**Mouse stool anionic metabolites after intravenous iron dextran versus saline infusion (negative-mode LC-MS)**

Mice received 50 mg of iron in total as iron dextran, given by retro-orbital infusion over two weeks, to model transfusional iron overload. Controls received saline on the same schedule. Stool was collected after the final infusion and before irradiation. Iron status can influence host heme turnover, redox balance and the gut microbiota.

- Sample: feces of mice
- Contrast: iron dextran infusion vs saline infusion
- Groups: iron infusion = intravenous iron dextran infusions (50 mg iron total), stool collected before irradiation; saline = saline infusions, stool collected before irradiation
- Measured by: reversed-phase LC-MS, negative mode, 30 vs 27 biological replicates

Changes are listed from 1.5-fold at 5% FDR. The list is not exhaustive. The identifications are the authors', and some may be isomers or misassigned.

Of 84 compounds tested, 8 were higher and 5 lower in “iron infusion” than in “saline”.

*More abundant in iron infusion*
- Bilirubin [2.7-fold]
- Malic acid [2.6-fold]
- S1P [2.5-fold]
- N-Acetylcitrulline [2.4-fold]
- Taurine [2.2-fold]
- Aspartic acid [1.7-fold]
- Fumaric acid [1.7-fold]
- Guanosine [1.7-fold]

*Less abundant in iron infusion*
- 2-Oxoglutaric acid [4-fold]
- Inosine [2.1-fold]
- Pyruvic acid [1.7-fold]
- Glucose 6-phosphate or Glucose 1-phosphate or Fructose 6-phosphate [1.7-fold]
- Ribose 1-phosphate [1.6-fold]

Bilirubin, a product of heme breakdown that is excreted in bile, is higher in stool of iron-loaded mice. Among TCA cycle intermediates, malic and fumaric acid are higher while 2-oxoglutaric acid is lower. Taurine is also higher.